**PTBP1, Polypyrimidine tract-binding protein 1 in Bos taurus**

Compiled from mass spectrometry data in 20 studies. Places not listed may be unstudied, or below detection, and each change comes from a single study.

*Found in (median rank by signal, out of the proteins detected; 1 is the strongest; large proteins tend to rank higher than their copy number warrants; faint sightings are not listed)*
• granulosa cells | no. 110 of 4100 (1 study)
• blastocyst | no. 130 of 2200 (2 studies, 75 to 180)
• anterior pituitary | no. 180 of 3800 (1 study)
• kidney | no. 300 of 5200 (1 study)
• myoblasts | no. 310 of 4800 (1 study)
• MDBK cells | no. 280 of 3100 (1 study)
• MDBK cells (Bos taurus with Caprine alphaherpesvirus 1) | no. 280 of 3100 (1 study)
• endometrial epithelial cells | no. 220 of 1700 (1 study)
• peripheral blood lymphocytes | no. 250 of 1900 (1 study)
• corpus luteum | no. 250 of 1700 (1 study)
• cumulus cells | no. 280 of 2100 (1 study)
• testis | no. 450 of 4400 (1 study)
• rumen epithelium | no. 480 of 3000 (1 study)
• arcuate nucleus | no. 580 of 4300 (1 study)
• milk somatic cells | no. 390 of 1500 (1 study)
• oocytes | no. 260 of 560 (1 study)
• soft palate epithelial cells (Bos taurus with Foot-and-mouth disease virus) | no. 580 of 2400 (1 study)
• submandibular gland | no. 760 of 3100 (1 study)
• embryo | no. 860 of 1700 (1 study)

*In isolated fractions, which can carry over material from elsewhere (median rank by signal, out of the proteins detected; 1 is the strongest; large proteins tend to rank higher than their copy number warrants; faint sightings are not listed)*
• uterine fluid, extracellular vesicles | no. 210 of 1200 (1 study)

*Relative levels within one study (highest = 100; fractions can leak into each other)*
• blastocyst 100, 8-12 cell embryo 5, 4-6 cell embryo 3

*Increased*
• pools of 4 in vivo-developed embryos from Holstein donor cows; blastocyst vs 8-12 cell stage: 9.5× (n=4)

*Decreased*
• corpus luteum of German Fleckvieh dairy cows; pregnancy month >7 vs month 1-2: 1.5× (n=8)
• primary bovine myoblast lines derived from skeletal muscle and expanded in culture; conventional differentiation medium vs undifferentiated myoblasts in myoblast medium: 1.5× (n=2)